**SFPQ (Splicing factor proline and glutamine rich), Sus scrofa**

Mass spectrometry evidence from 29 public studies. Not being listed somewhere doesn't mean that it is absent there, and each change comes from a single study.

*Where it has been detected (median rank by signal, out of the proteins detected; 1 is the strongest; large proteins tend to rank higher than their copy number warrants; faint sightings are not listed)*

endometrium	#110 of 5100 (1 study)
airway leukocytes	#99 of 2400 (1 study)
duodenum	#150 of 3500 (1 study)
lung	#140 of 2800 (2 studies, 57 to 220)
cecum	#160 of 3500 (1 study)
IPEC-J2 cells	#130 of 2000 (1 study)
IPEC-J2 cells (Sus scrofa with Salmonella enterica)	#130 of 2100 (1 study)
pancreatic ductal organoids	#280 of 8300 (1 study)
granulosa cells	#180 of 3100 (1 study)
lung	#220 of 4200 (2 studies, 140 to 300)
lung lower lobe	#190 of 3200 (1 study)
lung upper lobe	#210 of 2900 (1 study)
ileum	#220 of 3300 (1 study)
glomerulus	#140 of 1400 (1 study)
kidney	#260 of 3300 (1 study)
anterior pituitary cells	#370 of 6400 (1 study)
stomach pylorus	#260 of 3000 (1 study)
jejunum	#300 of 3500 (1 study)
pancreas	#420 of 6500 (2 studies, 280 to 560)
pituitary gland	#460 of 6400 (1 study)
distal colon	#340 of 3200 (1 study)
jejunum	#230 of 1300 (1 study)
breast	#300 of 2200 (1 study)
jejunum (Sus scrofa domesticus with Porcine epidemic diarrhea virus)	#230 of 1300 (1 study)
proximal colon	#390 of 3500 (1 study)
stomach fundus	#340 of 2400 (1 study)
liver	#450 of 3700 (2 studies, 350 to 560)
small intestine submucosa	#300 of 1300 (1 study)
longissimus dorsi muscle	#600 of 5100 (1 study)
heart left ventricle	#470 of 2400 (2 studies, 430 to 500)
artery	#540 of 2100 (1 study)
cerebral cortex	#920 of 4600 (1 study)
vocal fold	#540 of 1600 (1 study)
caudate nucleus	#1100 of 5100 (1 study)
heart	#640 of 1400 (1 study)
heart	#1100 of 2400 (1 study)
skeletal muscle	#1400 of 3000 (1 study)

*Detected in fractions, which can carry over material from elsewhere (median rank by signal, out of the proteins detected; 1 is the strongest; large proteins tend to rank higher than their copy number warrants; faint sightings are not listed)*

stomach, decellularized extracellular matrix	#130 of 660 (1 study)
artery, decellularized extracellular matrix	#280 of 2400 (1 study)
small intestine, decellularized extracellular matrix	#180 of 730 (1 study)

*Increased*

skeletal muscle (tibialis cranialis) of 3.5-month-old pigs; Duchenne muscular dystrophy model (DMD exon 52 deletion) vs wild type: 1.5× (n=3)

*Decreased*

longissimus dorsi muscle of large-body Lijiang pigs; 6 months vs 0 months old, large-body Lijiang pigs: 3.1× (n=3)
longissimus dorsi muscle of small-body Lijiang pigs; 6 months vs 0 months old, small-body Lijiang pigs: 1.8× (n=3)